Title: RDS3 – Pre-mRNA-splicing factor RDS3 in Saccharomyces cerevisiae

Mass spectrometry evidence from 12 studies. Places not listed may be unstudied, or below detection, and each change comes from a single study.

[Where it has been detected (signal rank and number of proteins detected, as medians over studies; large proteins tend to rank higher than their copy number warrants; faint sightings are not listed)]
  cultured cells [no. 2100 of 3900 (10 studies, middle half 1500 to 2200)]

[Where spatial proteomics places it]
  nucleus [yeast cells]

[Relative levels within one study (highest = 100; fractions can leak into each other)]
  fractions of cultured cells: 30 kDa filter retentate 100, 50 kDa filter retentate 77, 100 kDa filter retentate 46

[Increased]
  whole cells of Saccharomyces cerevisiae strain BY4741; oleate vs glucose as carbon source: 2.6-fold (n=4)